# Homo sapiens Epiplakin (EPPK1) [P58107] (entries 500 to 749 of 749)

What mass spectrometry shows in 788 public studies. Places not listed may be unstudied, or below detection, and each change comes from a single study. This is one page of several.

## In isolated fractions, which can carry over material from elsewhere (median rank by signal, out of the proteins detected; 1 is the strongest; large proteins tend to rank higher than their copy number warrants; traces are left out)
  fibroblasts, nucleus (Homo sapiens with Murine respirovirus)  #1700 of 6600 (1 study)
  fibroblasts, nucleus  #1800 of 6600 (1 study)
  A549 cells, late endosomes (Homo sapiens with Influenza A virus)  #2000 of 7200 (1 study)

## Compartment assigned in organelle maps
  cytosol  NCI-H2009 cells, HEK293 cells, SGBS preadipocytes, iPSC-CMs, CFBE41o- cells

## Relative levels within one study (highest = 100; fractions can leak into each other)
  esophagus cancer cell lines 100, breast cancer cell lines 87, upper aerodigestive tract cancer cell lines 83, biliary tract cancer cell lines 71, down to haematopoietic and lymphoid cancer cell lines 14
  esophagus cancer cell lines 100, stomach cancer cell lines 61, upper aerodigestive tract cancer cell lines 56, liver cancer cell lines 53, down to skin cancer cell lines 11
  RERF-LC-KJ cells 100, PC-3 cells 84, ABC-1 cells 3
  SK-BR-3 cells 100, LCC2 cells 65, MCF7 cells 63, HCC1187 cells 50, down to BT-549 cells 22
  BT-20 cells 100, HCC1143 cells 75, MCF7 cells 52, T47D cells 48, down to MDA-MB-157 cells 22
  SUM185PE cells 100, MDA-MB-468 cells 71, HCC1599 cells 66, MDA-MB-453 cells 55, down to BT-549 cells 30
  JSQ-3 cells 100, SCC61 cells 49, SQ20B cells 1
  induced pluripotent stem cells 100, embryoid bodies 70, foreskin fibroblasts 19
  HT-29 cells 100, induced pluripotent stem cells 26, RKO cells 7
  embryoid bodies 100, embryonic stem cells 85, foreskin fibroblasts 47
  SU.86.86 cells 100, KYSE-270 cells 87, COR-L24 cells 17, TT cells 2
  embryonic stem cells 100, 2102Ep cells 100
  SK-BR-3 cells membranes 100, Caco-2 cells membranes 8, PNT2 cells membranes 6
  NUGC cells 100, MKN cells 1, HFE cells 1
  CAL-33 cells 100, SK-N-AS cells 5, HEK293T cells 5, Jurkat cells 4
  white adipose tissue 100
  HCT116 cells 100, U2OS cells 54, HEK293T cells 40, RPE1 cells 17
  HuH-6 cells 100, SNU-182 cells 69, Huh7 cells 67, HepG2 cells 51, down to SNU-387 cells 1
  MCF7 cells 100, A431 cells 12, K562 cells 10, NCI-H1975 cells 8, down to LPS141 cells 1
  SW1990 cells 100, HPAC cells 88, Panc 10.05 cells 42, PANC-1 cells 10, down to MIA PaCa-2 cells 1
  MCF7 cells 100, LNCaP cells 29, HEK293 cells 26, HepG2 cells 15, down to U2OS cells 1
  Huh-6 cells 100, SNU-182 cells 69, Huh7 cells 67, HepG2 cells 51, down to SNU-387 cells 1
  NCI-H1437 cells culture medium 100, NCI-H1975 cells culture medium 27, NCI-H23 cells culture medium 21
  SK-OV-3 cells 100, KURAMOCHI cells 94, CaOV3 cells 78, JHOC-5 cells 76, down to A2780 cells 23
  gastric tumor tissue 100, gastric tumor stroma 52, gastric tumor tissue immune cells 25
  K562 cells 100, NOMO-1 cells 44, MOLM-16 cells 37
  fractions of MDA-MB-231 cells: large extracellular vesicles 100, motile vesicles 4, blebbisomes 2

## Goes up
  human 22Rv1 prostate cancer cells; PeS-9 (4 µM, 48 h) vs DMSO vehicle: 1.5x (n=3)
  human A673 Ewing sarcoma cells with doxycycline-inducible EWSR1-FLI1 shRNA; doxycycline-induced EWSR1-FLI1 knockdown vs untreated: 1.5x (n=3)
  differentiated polarized monolayers of human ARPE-19 cells; LPS (24 h) vs untreated: 1.4x (n=3)
  surgically resected breast tissue from patients with triple-negative breast cancer; triple-negative breast tumor vs matched adjacent non-tumor tissue: 2.2x (n=9)
  human BxPC-3 pancreatic ductal adenocarcinoma cells; RS-35d (20 µM, 24 h) vs DMSO vehicle: 1.5x (n=3)
  brain microvessels isolated from post-mortem human cortex; development group (neonates and infants) vs children and adults: 7.6x (n=10)
  cultured human cancer cells carrying mutant p53 R273H; p62 knockdown vs control shRNA: 1.8x (n=2)
  cultured human cells; covalent PIN1 inhibitor CL41 vs DMSO: 1.5x (n=2)
  cultured human cells; covalent PIN1 inhibitor CL71 vs DMSO: 1.3x (n=2)
  cultured human cells (FamB set); Torin vs DMSO: 1.6x (n=4)
  human neocortex-derived neuroepithelial stem cell cultures; 30 days of differentiation vs undifferentiated stem cells: 2.8x (n=3)
  human neocortex-derived neuroepithelial stem cell cultures; 60 days of differentiation vs undifferentiated stem cells: 3.2x (n=3)
  human neocortex-derived neuroepithelial stem cell cultures; 90 days of differentiation vs undifferentiated stem cells: 3.6x (n=3)
  human neocortex-derived neuroepithelial stem cell cultures; 120 days of differentiation vs undifferentiated stem cells: 2.9x (n=2)
  esophageal biopsies from people; active eosinophilic esophagitis vs controls without active disease: 350x (n=15)
  esophageal epithelial biopsies from adults; eosinophilic esophagitis vs healthy control: 1.6x (n=10)
  microdissected parenchymal regions of pancreas from pancreatic ductal adenocarcinoma patients; neoplastic parenchyma vs histologically healthy acinar parenchyma: 2.5x (n=9)
  patient-derived GNS166 glioma stem cells cultured as adherent neural stem cell cultures; 5 µM FRB44 vs untreated: 2.5x (n=4)
  patient-derived GNS166 glioma stem cells cultured as adherent neural stem cell cultures; 5 µM FRB56 vs untreated: 3.1x (n=4)
  human HCT116 colorectal cancer cells; BRG1 knockout after 8 months vs early time point: 1.6x (n=2)
  human HCT116 colorectal cancer cells; CSC-enriched spheroids in serum-free 3D culture vs adherent parental cells in serum-containing medium: 2.3x (n=3)
  crude chromatin fraction of human HEK293 cells; heat shock vs control: 1.7x (n=3)
  human HEK293 Flp-In T-REx cells; ILE-Deg-tFT expression vs no fusion protein: 1.6x (n=4)
  human HEK293 cells; ATP5F1B knockout vs wild type: 3.9x (n=3)
  human HEK293 wild-type cells; hypoxia (1% O2, 1 week) vs normoxia (21% O2): 2.1x (n=3)
  human HEK293T cells; MLN4924 (2 µM, 24 h) vs DMSO: 1.6x (n=3)
  human HEK293T cells; chronic heat stress 39 °C for 4 days vs 37 °C, Hsp90β knockout: 1.8x (n=3)
  human induced pluripotent stem cells undergoing hepatogenic differentiation; day 12 of HC3X differentiation vs day 0 undifferentiated: 2.2x (n=4)
  human Huh7.5 hepatoma cells transduced with lentivirus; Zika virus infection vs mock, in empty-vector control cells: 3.4x (n=4)
  induced hepatocytes differentiated from human iPSCs in culture vs human induced pluripotent stem cells; induced hepatocytes vs iPSCs, both control: 5.5x (n=5)
  day-12 induced neurons derived from human H9 embryonic stem cells; ATG12 knockout vs wild type: 1.3x (n=3)
  human induced pluripotent stem cells 201B7 vs human dermal fibroblasts HDF1388 in culture; iPSC 201B7 vs parental dermal fibroblasts: quantified only in iPSC (n=3)
  human iPSC-derived cardiomyocytes; day 60 vs day 5 of maturation, wild type: 2.9x (n=3)
  human iPSC-derived cardiomyocytes; day 60 vs day 5 of maturation, cTnC D65A mutant: 9.2x (n=3)
  human induced pluripotent stem cells differentiated into keratinocytes in culture; day 17 of differentiation vs day 0: 7.8x (n=5)
  human induced pluripotent stem cells differentiated into keratinocytes in culture; passage 0 vs day 17 of differentiation: 1.9x (n=5)
  human NGN3-inducible iPSC-derived neurons (NGN3m line) differentiated in culture; day 5 vs day 3 of doxycycline-induced NGN3 differentiation: 5.2x (n=3)
  human Ff-I01 iPSCs differentiated into hepatocyte-like cells in 2D culture; day 4 of differentiation vs day 0 iPSCs: 1.3x (n=2)
  human Ff-I01 iPSCs differentiated into hepatocyte-like cells in 2D culture; day 11 of differentiation vs day 0 iPSCs: 1.3x (n=3)
  human Ff-I01 iPSCs differentiated into hepatocyte-like cells in 2D culture; day 13 of differentiation vs day 0 iPSCs: 2.3x (n=3)
  human Ff-I01 iPSCs differentiated into hepatocyte-like cells in 2D culture; day 17 of differentiation vs day 0 iPSCs: 3.7x (n=2)
  human Ff-I01 iPSCs differentiated into hepatocyte-like cells in 2D culture; day 21 of differentiation vs day 0 iPSCs: 15x (n=3)
  human K562 cells stably transduced with a lentiviral vector; LIN28A overexpression vs empty vector: 1.4x (n=3)
  primary human kidney proximal tubular epithelial cells (hTECs) expanded in culture; TGF-β for 48 h (samples labelled tgfb_1ug) vs untreated: 1.6x (n=3)
  primary human kidney proximal tubular epithelial cells (hTECs) expanded in culture; TGF-β for 48 h (samples labelled tgfb_2ug) vs untreated: 1.6x (n=3)
  formalin-fixed paraffin-embedded liver tissue from patients with hepatocellular carcinoma; lymphocyte-rich hepatocellular carcinoma vs adjacent normal tissue: 4.3x (n=13)
  human MCF-7 breast cancer cells; FGF4 (24 h) vs control: 1.9x (n=3)
  human MCF7 breast cancer cells; tamoxifen-resistant (TAMR) vs parental, both serum-starved and unstimulated: 1.9x (n=3)
  human MCF7 breast cancer cells; long-term estrogen deprivation vs parental regular medium: 2.4x (n=3)
  human MDA-MB-231 breast cancer cells; palbociclib (7 days) vs DMSO, in serum-containing medium: 1.3x (n=2)
  human MDA-MB-231 breast cancer cells; palbociclib (7 days) vs DMSO, serum-free medium for the last 24 h: 1.3x (n=3)
  serum-free culture medium of human MDA-MB-231 breast cancer cells; palbociclib (7 days) vs DMSO: 2.2x (n=3)
  human OCI-Ly8 diffuse large B cell lymphoma cells; DOT1L inhibitor plus EZH2 inhibitor vs DMSO: 4.5x (n=4)
  human OE33 oesophageal adenocarcinoma cells; radioresistant OE33R vs parental radiosensitive OE33P: 1.5x (n=4)
  formalin-fixed paraffin-embedded pancreas tissue from people; pancreatoblastoma vs normal: 2.8x (n=9)
  formalin-fixed paraffin-embedded pancreas tissue from people; pancreatic ductal adenocarcinoma vs normal: 14x (n=9)
  pancreatic cells differentiated in vitro from human embryonic stem cell line HUES8; day 59 duct-like organoids vs day 13 pancreatic progenitors: 1.8x (n=3)
  human PaTu-8902 pancreatic cancer cells; 500 nM brequinar (7 days) vs DMSO: 1.4x (n=3)
  human PaTu-8988T pancreatic cancer cells; 5 uM brequinar (24 h) vs DMSO: 1.5x (n=3)
  human PC-3 prostate cancer cells; long-term zinc treatment vs untreated: 6x (n=3)
  laser-microdissected cells from formalin-fixed prostate tissue of a patient with signet ring cell carcinoma; signet ring carcinoma cells vs non-cancerous epithelial cells: 1.6x (n=3)
  human PSN1 pancreatic cancer cells; JNJ-64619178 plus indisulam (96 h) vs DMSO: 1.7x (n=8)
  human RWPE-1 benign prostate epithelial cells; KSFM vs MEM culture medium in RWPE-1 cells: 1.8x (n=3)
  in vitro differentiated human SGBS adipocytes; 10 µM TBBPA vs DMSO (8 days): quantified only in TBBPA 10 µM 8d (n=4)
  full-thickness skin biopsies from leg wounds of healthy older adults; 2 days after wounding vs 1 day after wounding: 1.3x (n=14)
  human SKOV3-IP1 ovarian cancer cells; 500 nM decitabine vs untreated: 80x (n=3)
  human U1 promonocytic cells latently infected with HIV-1; prostratin vs untreated: 1.6x (n=3)
  human WERI-RB1 retinoblastoma cells; etoposide-resistant WERI-ETOR vs parental WERI-RB1: 4.2x (n=5)

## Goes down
  human 22Rv1 prostate cancer cells vs human RWPE-1 benign prostate epithelial cells; 22Rv1 prostate cancer cells vs benign RWPE-1 cells, both in MEM: 5.9x (n=3)
  human A1847 ovarian cancer cells; dBET6-resistant vs parental: 9.4x (n=4)
  human A1847 ovarian cancer cells; thalidomide-degrader-resistant vs parental: quantified only in parental (n=4)
  albumin-depleted amniotic fluid from pregnant women; about 31-33 weeks vs about 26 weeks of gestation: 1.4x (n=7)
  human ARPE-19 retinal pigment epithelial cells; Y-39983 ROCK inhibitor (1 µM, 48 h) vs vehicle control: 1.6x (n=3)
  human BT-549 breast cancer cells vs human MCF-10A breast epithelial cells; BT-549 triple-negative breast cancer cells vs non-tumorigenic MCF-10A cells: 25x (n=9)
  human cerebral organoids derived from stem cells; day 43 vs day 0 of differentiation: 1.9x (n=4)
  human cerebral organoids derived from stem cells; day 70 vs day 0 of differentiation: 1.8x (n=4)
  human cerebral organoids derived from stem cells; day 120 vs day 0 of differentiation: 2.2x (n=4)
  10-week cortical organoids differentiated from human induced pluripotent stem cells vs human induced pluripotent stem cells (UCLiOO017-A-1 line); cortical organoids (IDMA medium) vs undifferentiated iPSCs: 36x (n=3)
  10-week cortical organoids differentiated from human induced pluripotent stem cells vs human induced pluripotent stem cells (UCLiOO017-A-1 line); cortical organoids (BrainPhys medium) vs undifferentiated iPSCs: 30x (n=3)
  embryoid bodies differentiated from human hi12 iPSCs vs human hi12 induced pluripotent stem cells; embryoid bodies vs iPSCs: 1.4x (n=3)
  primary normal human epidermal keratinocytes (NHEK) expanded in culture; UVA irradiation (7 days) vs unirradiated: 2x (n=3)
  human H460 lung cancer cells; TM9SF2 knockdown vs non-targeting shRNA control: 1.9x (n=3)
  human HAP1 cells; NAA30 knockout vs wild type: 3.1x (n=4)
  human HAP1 cells; NAA35 knockout vs wild type: 3x (n=4)
  human HAP1 cells; NAA38 knockout vs wild type: 2.5x (n=4)
  human HCC827 lung adenocarcinoma cells; gefitinib-resistant HCC827/GR vs parental HCC827: 1.8x (n=3)
  left ventricular heart tissue of humans; Barth syndrome vs non-failing donors: 2.9x (n=13)
  human HEK293 cells; MRPS27 knockout vs wild type: 2.3x (n=4)
  human HEK293 cells; MRPS31 knockout vs wild type: 2.6x (n=4)
  human HEK293 Flp-In T-REx cells; ATP5MG-tFT vs ILE-Deg-tFT expression: 1.7x (n=4)
  human HEK293 cells; AOX expression in COX6B1 knockout vs COX6B1 knockout: 1.6x (n=3)
  mitoplasts from human HEK293 cells; ATPAF1, ATPAF2 and FMC1 triple knockout vs wild type: 2.2x (n=2)
  3D spheroids of primary human hepatocytes; serum-free substitute vs fetal bovine serum at seeding, 1 week culture: 4.1x (n=4)
  3D spheroids of primary human hepatocytes; serum-free substitute vs fetal bovine serum at seeding, 2 weeks culture: 3.6x (n=4)
  3D spheroids of primary human hepatocytes; serum-free substitute vs fetal bovine serum at seeding, 3 weeks culture: 1.8x (n=4)
  human Huh7 hepatoma cells; SARS-CoV infection (48 h) vs mock: 1.6x (n=3)
  NP-40-insoluble fraction of human IMR90 lung fibroblasts; replicative senescent vs proliferative, both ATP-supplemented: 2x (n=4)
  proliferative early-passage human IMR90 lung fibroblasts; Inflachromene (5 days) vs untreated: quantified only in untreated (n=3)
  H9 human embryonic stem cells differentiating into induced neurons by NGN2 induction; day 1 vs day 0 of neuronal differentiation: 2x (n=2)
  H9 human embryonic stem cells differentiating into induced neurons by NGN2 induction; day 2 vs day 0 of neuronal differentiation: 3.3x (n=2)
  H9 human embryonic stem cells differentiating into induced neurons by NGN2 induction; day 4 vs day 0 of neuronal differentiation: 7.2x (n=2)
  H9 human embryonic stem cells differentiating into induced neurons by NGN2 induction; day 6 vs day 0 of neuronal differentiation: 14x (n=2); this study has 3 more such comparisons
  human iPSC-derived NGN2-induced glial-free excitatory neurons (igNeurons) differentiated from iPSCs; 9 days of differentiation vs undifferentiated iPSCs: 2.7x (n=3)
  human iPSC-derived cells carrying doxycycline-inducible NGN2, cultured feeder-free; day 7 of neuronal induction vs undifferentiated iPSCs: 7.5x (n=3)
  human iPSC-derived cells carrying doxycycline-inducible NGN2, cultured feeder-free; day 14 of neuronal induction vs undifferentiated iPSCs: 5.1x (n=3)
  laser-microdissected inner epidermis (excluding stratum corneum) of human skin biopsies; lesional psoriasis skin vs healthy control skin: 1.8x (n=8)
  human KOLF2.1J iPSCs differentiated into neurons in culture; day 3 of neuronal differentiation vs undifferentiated iPSCs: 5.2x (n=5)
  human KOLF2.1J iPSCs differentiated into neurons in culture; day 7 of neuronal differentiation vs undifferentiated iPSCs: 7.9x (n=5)
  human KOLF2.1J iPSCs differentiated into neurons in culture; day 10 of neuronal differentiation vs undifferentiated iPSCs: 9.2x (n=5)
  human KOLF2.1J iPSCs differentiated into neurons in culture; day 14 of neuronal differentiation vs undifferentiated iPSCs: 12x (n=5); this study has 2 more such comparisons
  human NGN3-inducible iPSC-derived neurons (NGN3m line) differentiated in culture; day 1 vs day 0 of doxycycline-induced NGN3 differentiation: 3.1x (n=3)
  human NGN3-inducible iPSC-derived neurons (NGN3m line) differentiated in culture; day 3 vs day 0 of doxycycline-induced NGN3 differentiation: 6.7x (n=3)
  lysosomes isolated by Lyso-IP from human K562 CRISPRi cells (total lysosomal extract); ATP6V1E1 knockdown vs non-targeting control: 1.5x (n=3)
  human K562 chronic myeloid leukemia cells and their imatinib-resistant derivative ImR; imatinib-resistant ImR vs parental K562, both drug-free: 2.3x (n=4)
  kidney organoids differentiated from human induced pluripotent stem cells; day 34 vs day 22 of differentiation: 2.7x (n=3)
  RIPA-insoluble protein fraction of human liver tissue; severe alcohol-related hepatitis vs alcohol-related cirrhosis: 2.5x (n=11)
  human LNCaP prostate cancer cells vs human RWPE-1 benign prostate epithelial cells; LNCaP prostate cancer cells vs benign RWPE-1 cells, both in MEM: 3.6x (n=3)
  human LNCaP cells grown in charcoal-stripped serum medium; 10 nM R1881 vs ethanol vehicle: 1.5x (n=3)
  FACS-sorted green-labelled human M1B26 cells (transformed MCF10A derivative) vs FACS-sorted red-labelled human MCF10A breast epithelial cells; transformed M1B26 cells vs MCF10A cells: 2.8x (n=5)
  human MCF10A cells; TGF-β1 (10 days) vs untreated: 1.7x (n=2)
  human MCF-7 breast cancer cells FACS-sorted from 3D spheroids; co-culture with neural progenitor cells vs spheroids alone: 2.6x (n=4)
  human MDA-MB-231 breast cancer cells vs human MCF-10A breast epithelial cells; MDA-MB-231 triple-negative breast cancer cells vs non-tumorigenic MCF-10A cells: 26x (n=9)
  chromatin-enriched fraction of human H9 naive pluripotent stem cells; DNMT3L knockout vs wild type: 1.7x (n=3)
  3D neural stem cell spheroids derived from human SBAD2 iPSCs by neural induction vs human SBAD2 induced pluripotent stem cells; day 21 neural stem cells vs day 0 iPSCs: quantified only in hiPSC D0 (n=5)
  human PC3 prostate cancer cells vs human RWPE-1 benign prostate epithelial cells; PC3 prostate cancer cells vs benign RWPE-1 cells, both in MEM: 6.5x (n=3)
  primary human hepatocytes in culture; diclofenac (6 h) vs untreated: 2.2x (n=3)
  orthotopic tumours from human VCaP prostate cancer cells grown in the prostate of male nude mice; castration-resistant VCaP-CR vs hormone-naive VCaP tumours: 2.2x (n=3)
  human SH-SY5Y neuroblastoma cells; differentiated vs undifferentiated, wild type: 3x (n=3)
  human SUM159 breast cancer cells; MZ1-resistant vs parental: 5.1x (n=4)
  human SW620 colorectal adenocarcinoma cells vs human SW480 colorectal adenocarcinoma cells; SW620 vs SW480 cells: 1.6x (n=3)
  PMA-differentiated human THP-1 macrophages; MVA infection (12 h) vs mock-infected (12 h): 1.4x (n=2)
  PMA-differentiated human THP-1 macrophages; MVA infection with cytosine arabinoside (12 h) vs mock-infected (12 h): 1.4x (n=2)
  human U2OS osteosarcoma cells; Nutlin-3a (24 h) vs DMSO, in parental cells: 6.1x (n=10)

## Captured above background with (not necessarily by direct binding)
  streptavidin pull-downs of biotinylated proteins from CD9-knockout human A549 lung epithelial cells; CD9-TurboID vs cytosolic TurboID, 30 min biotin: 27x (n=3)
  streptavidin pull-downs of biotinylated proteins from CD9-knockout human A549 lung epithelial cells; CD9-TurboID vs cytosolic TurboID, 60 min biotin: 8.7x (n=3)
  anti-V5 pull-downs from human COV318 ovarian cancer cells; V5-CT45 pull-down vs V5 alone: 3.9x (n=3)
  Sid-bait resin pull-downs from human cultured cells; Sid bait pull-down vs resin without bait, monensin-treated cells: 3.3x (n=3)
  streptavidin pull-downs from human cells expressing miniTurbo-OPTN-GFP; biotin labeling vs no biotin, both after bafilomycin A1 pretreatment: 3.9x (n=4)
  streptavidin pull-downs of biotinylated proteins from fixed human cultured cells; 45S rRNA FISH+ labeling vs control: 3.4x (n=3)
  streptavidin pull-downs of mitochondrial fractions from human cultured cells expressing TurboID (BF) fusions; NDUFA9 pull-down vs mitochondrial-targeted control, empty vector, DMSO: 2.2x (n=3)
  streptavidin pull-downs of BioID-labelled proteins from human Flp-In T-REx 293 cells; RPAP3 BioID vs EGFP BioID, starvation: 3x (n=3)
  BioID proximity-labeling pull-downs from human Flp-In T-REx 293 cells; BirA-ADAR1 p150 EAA mutant vs BirA-GFP, both interferon alpha 2a treated: quantified only in p150 EAA IFN (n=3)
  immunoprecipitates from DSP-crosslinked human HCT116 cells; anti-Protrudin immunoprecipitation vs no-antibody control: 2.6x (n=3)
  streptavidin pull-downs from human HCT116 cells; RPN11-biotin pull-down vs untagged wild-type control, not crosslinked: quantified only in RPN11 bait (n=2)
  APEX2 proximity-labelling streptavidin pull-downs from human HEK293 Flp-In T-REx cells; APEX2-ULK1 vs APEX2 alone, both with non-targeting siRNA: 3.4x (n=3)
  anti-FLAG pull-downs of mitochondria from human HEK293 Flp-In T-REx cells; FLAG-TOM20 pull-down vs control pull-down: 3.7x (n=4)
  endogenous immunopurifications from human HEK293A cells; YAP1 antibody IP in parental cells vs YAP1 antibody IP in YAP1 knockout cells: 10x (n=3)
  human 293T cells expressing APEX2 alone or APEX2-tagged ER exit site components; APEX2-SEC12 vs APEX2 alone, in parental cells: 5.6x (n=4)
  human 293T cells expressing APEX2 alone or APEX2-tagged ER exit site components; APEX2-SEC13 vs APEX2 alone, in parental cells: 6.2x (n=4)
  human 293T cells expressing APEX2 alone or APEX2-tagged ER exit site components; APEX2-SEC23B vs APEX2 alone, in parental cells: 4x (n=4)
  human 293T cells expressing APEX2 alone or APEX2-tagged ER exit site components; APEX2-SEC24A vs APEX2 alone, in parental cells: 3.7x (n=4); this study has 7 more such comparisons
  streptavidin pull-downs of APEX2-labelled proteins from human HEK293T cells expressing APEX2 fusion constructs; wild-type ZFP36L1-APEX2 pull-down vs GFP-APEX2 control: 2.1x (n=3)
  anti-GFP pull-downs from human HEK293T cells transfected with GFP constructs; BBS4-GFP pull-down vs GFP alone: 3.4x (n=4)
  immunoprecipitates from human induced pluripotent stem cells; anti-FUS IP vs anti-Flag control IP, wild-type, RNase-treated lysate: quantified only in WT RNase FUS IP (n=3)
  anti-FLAG pull-downs from human LS174T colon epithelial cells; IRE1α-FLAG pull-down vs control without transgene: 2.1x (n=3)
  anti-GFP pull-downs from human MCF-7 cells expressing doxycycline-induced GFP-tagged proteins; GFP-GABARAP pull-down vs GFP-3xFLAG alone: quantified only in GABARAP (n=4)
  anti-GFP pull-downs from human MCF-7 cells expressing doxycycline-induced GFP-tagged proteins; GFP-GABARAPL2 pull-down vs GFP-3xFLAG alone: quantified only in GABARAPL2 (n=4)
  anti-MFN2 immunoprecipitations from human MShef11 embryonic stem cells vs anti-IgG control immunoprecipitations from human MShef11 embryonic stem cells; MFN2 pull-down vs IgG control pull-down, in wild-type cells: 3x (n=3)
  StcE E447D mucin pull-downs from human OVCAR-3 ovarian cancer cell lysate vs human OVCAR-3 ovarian cancer cell lysate; StcE E447D pull-down vs unenriched lysate: 11x (n=3)
  anti-HA pull-downs from human SH-SY5Y cells stably expressing HA-FLAG-tagged proteins; HA-FLAG-CCNF pull-down vs HA-FLAG-TBC1D7 pull-down: quantified only in CCNF bait (n=3)
  StcE E447D mucin pull-downs from human SK-BR-3 breast cancer cell lysate vs human SK-BR-3 breast cancer cell lysate; StcE E447D pull-down vs unenriched lysate: 15x (n=3)
  BioID proximity-labelled proteins from human T-REx HEK293 cells; NS2A BioID vs negative control: 8.2x (n=3)
  BioID proximity-labelled proteins from human T-REx HEK293 cells; NS2B BioID vs negative control: 6.3x (n=4)
  BioID proximity-labelled proteins from human T-REx HEK293 cells; NS4A BioID vs negative control: 6.3x (n=4)
  BioID proximity-labelled proteins from human T-REx HEK293 cells; NS4B BioID vs negative control: 6.9x (n=4)
  APEX2 proximity-labelling streptavidin pull-downs from human U2OS Flp-In T-REx cells expressing mitochondria-anchored FRB-FIS1; APEX2-ULK1 wild type vs APEX2 alone, both tethered to mitochondria: 3.3x (n=3)
  APEX2 proximity-labelling streptavidin pull-downs from human U2OS Flp-In T-REx cells expressing mitochondria-anchored FRB-FIS1; APEX2-ULK1-K46I vs APEX2 alone, both tethered to mitochondria: 5.5x (n=3)

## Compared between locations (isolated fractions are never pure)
  Homo sapiens; embryonal carcinoma cells vs foreskin fibroblasts: quantified only in EC cells (n=3)
  Homo sapiens CD4+ T cells; nucleus vs cytosol, resting cells: 3.8x lower (n=3)
  Homo sapiens CD4+ T cells; membrane/organelle fraction vs cytosol, resting cells: 3.6x lower (n=3)
  Homo sapiens cultured cells; nucleus vs cytoplasm in mock-infected cells: 34x higher (n=4)
  Homo sapiens; embryonic stem cells vs foreskin fibroblasts: quantified only in hESCs (n=3)
  laser-capture microdissected formalin-fixed lung tissue from humans; epithelium overlying fibroblastic foci vs IPF alveoli: 4x higher (n=11)
  laser-microdissected epithelial cells from human fallopian tube lesions and high-grade serous carcinoma; FOXJ1-positive vs FOXJ1-negative epithelium: 1.5x higher (n=25)
  Homo sapiens; fibroblasts vs embryonic stem cells: 7x lower (n=3)
  laser-capture microdissected formalin-fixed lung tissue from humans; fibroblastic foci vs IPF alveoli: 20x lower (n=12)
  Homo sapiens; fibroblasts vs iPSCs: 5.1x lower (n=3)
  Homo sapiens; foreskin fibroblasts vs H9 embryonic stem cells: 1.4x lower (n=3)
  Homo sapiens; foreskin fibroblasts vs HS980 embryonic stem cells: 1.8x lower (n=3)
  Homo sapiens; tumor cell regions vs cancer-associated fibroblast regions: 1.9x higher (n=3)
  Homo sapiens HEK293F cells; nuclear fraction vs cytoplasmic fraction: 1.7x lower (n=4)
  Homo sapiens; HepG2 cells vs PH5CH hepatocytes: 3x higher (n=3)
  Homo sapiens; HLE cells vs PH5CH hepatocytes: 4.4x lower (n=3)
  Homo sapiens; HT-29 cells vs iPSCs: 3.9x higher (n=3)
  Homo sapiens; Huh-7 Lunet hepatoma cells vs HEK293 cells: 1.7x higher (n=4)
  Homo sapiens; hiPS cells vs HEK293 cells, both carrying inducible KRAB-dCas9: 3.3x lower (n=3)
  Homo sapiens; KURAMOCHI vs OVSAHO cells: 2.7x higher (n=6)
  Homo sapiens; KURAMOCHI vs NIHOVCAR3 cells: 2.4x higher (n=6)
  Homo sapiens; MCF-7 vs HEK293 cells: 3.4x higher (n=3)
  Homo sapiens; ductal organoids vs exocrine tissue: 4.9x higher (n=2)
  Homo sapiens; islets vs exocrine tissue, non-pregnant: 2x lower (n=6)
  Homo sapiens; stroma vs tumor epithelium: 42x lower (n=15)
  Homo sapiens; RKO cells vs iPSCs: 3.9x lower (n=3)
  Homo sapiens; SCC-25 cells vs HSC-6 cells: 6.5x higher (n=3)
  Homo sapiens; whole adipose tissue vs stromal vascular fraction: 10x higher (n=7)

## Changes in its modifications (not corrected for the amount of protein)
  K953 acetylation (P58107): human HAP1 cells; MS-275 (3 µM, 24 h) vs untreated: 1.4x higher (n=3)
  S1390 phosphorylation (P58107): human HepG2 cells; 10% serum (10 min) vs untreated: 16x higher (n=4)
  S2508 phosphorylation (P58107): human NCI-H358 lung cancer cells; MRTX1257 (72 h) vs DMSO: 1.6x lower (n=4)
  S2508 phosphorylation (P58107): human SW-480 colorectal adenocarcinoma cells; LB-100 (4 µM, 12 h) vs untreated: 2.8x higher (n=4)
  S2718 phosphorylation (P58107): human HaCaT cells; 10% serum (10 min) vs untreated: 2.5x higher (n=4)
  S2718 phosphorylation (P58107): human ML-1 cells; 10% serum (10 min) vs untreated: 2.3x higher (n=4)
  S2718 and/or S3783 and/or S4317 phosphorylation (P58107): human MCF7 breast cancer cells; tamoxifen-resistant (TAMR) vs parental, both serum-starved and unstimulated: 3.2x higher (n=3)
  S3249 phosphorylation (P58107): human HaCaT cells; 10% serum (10 min) vs untreated: 2.5x higher (n=4)
  S3249 phosphorylation (P58107): human ML-1 cells; 10% serum (10 min) vs untreated: 2.3x higher (n=4)
  S3251 phosphorylation (P58107): human ML-1 cells; 10% serum (10 min) vs untreated: 1.6x higher (n=4)
  S3783 phosphorylation (P58107): human HaCaT cells; 10% serum (10 min) vs untreated: 2.5x higher (n=4)
  S3783 phosphorylation (P58107): human ML-1 cells; 10% serum (10 min) vs untreated: 2.3x higher (n=4)
  S4317 phosphorylation (P58107): human HaCaT cells; 10% serum (10 min) vs untreated: 2.5x higher (n=4)
  S4317 phosphorylation (P58107): human ML-1 cells; 10% serum (10 min) vs untreated: 2.3x higher (n=4)
  S4850 phosphorylation (P58107): human HaCaT cells; 10% serum (10 min) vs untreated: 2.5x higher (n=4)
  S4850 phosphorylation (P58107): human ML-1 cells; 10% serum (10 min) vs untreated: 2.3x higher (n=4)
  T1543 phosphorylation (P58107): human BT-474 cells; 10% serum (10 min) vs untreated: 2.3x lower (n=4)
  T1543 phosphorylation (P58107): human HaCaT cells; 10% serum (10 min) vs untreated: 1.5x higher (n=4)
  T2724 phosphorylation (P58107): human ML-1 cells; 10% serum (10 min) vs untreated: 1.8x higher (n=4)
  T3255 phosphorylation (P58107): human ML-1 cells; 10% serum (10 min) vs untreated: 1.8x higher (n=4)
  T34 phosphorylation (P58107): human SW-480 colorectal adenocarcinoma cells; LB-100 (4 µM, 12 h) vs untreated: 2.3x higher (n=4)
  T3789 phosphorylation (P58107): human ML-1 cells; 10% serum (10 min) vs untreated: 2x higher (n=4)
  T4323 phosphorylation (P58107): human ML-1 cells; 10% serum (10 min) vs untreated: 1.8x higher (n=4)
  T4856 phosphorylation (P58107): human ML-1 cells; 10% serum (10 min) vs untreated: 1.8x higher (n=4)